== Candida albicans NIT3 (Putative hydrolase) ==

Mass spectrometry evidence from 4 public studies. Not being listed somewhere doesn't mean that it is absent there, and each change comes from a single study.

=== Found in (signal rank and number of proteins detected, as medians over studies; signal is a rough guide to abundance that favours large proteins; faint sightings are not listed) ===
- cultured cells [no. 920 of 3600 (3 studies, 780 to 1100)]
- bone marrow-derived macrophages (Mus musculus with Candida albicans) [no. 3300 of 9300 (1 study)]

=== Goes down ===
- Candida albicans SC5314 cells; Spider medium vs YNB minimal medium: 2.5x (n=4)